Title: FI02011p (Dmel\CG7800), Drosophila melanogaster

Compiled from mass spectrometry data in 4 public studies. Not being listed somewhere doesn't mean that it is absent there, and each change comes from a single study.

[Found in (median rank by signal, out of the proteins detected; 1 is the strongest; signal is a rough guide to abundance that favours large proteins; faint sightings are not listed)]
• S2R+ cells; no. 1500 of 4200 (1 study)
• prepupa; no. 2500 of 6900 (1 study)

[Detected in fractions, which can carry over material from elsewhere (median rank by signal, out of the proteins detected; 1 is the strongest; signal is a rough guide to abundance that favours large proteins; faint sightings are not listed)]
• S2 cells, lipid droplets; no. 920 of 4100 (1 study)

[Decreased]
• whole third instar Drosophila melanogaster larvae; heterozygous dilp1 mutation vs mtDNA mutator alone: 1.9x (n=4)